LOC100783948, UDP-arabinopyranose mutase, Glycine max

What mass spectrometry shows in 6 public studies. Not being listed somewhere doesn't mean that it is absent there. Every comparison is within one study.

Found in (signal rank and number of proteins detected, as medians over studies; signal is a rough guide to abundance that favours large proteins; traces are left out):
root — no. 420 of 5500 (1 study)
radicle — no. 480 of 3100 (1 study)
alternative protein food — no. 810 of 4300 (1 study)
miso (microbial community with Glycine max) — no. 630 of 1200 (1 study)
tofu — no. 700 of 1300 (1 study)
seed — no. 1300 of 3500 (1 study)
leaf — no. 3000 of 7200 (1 study)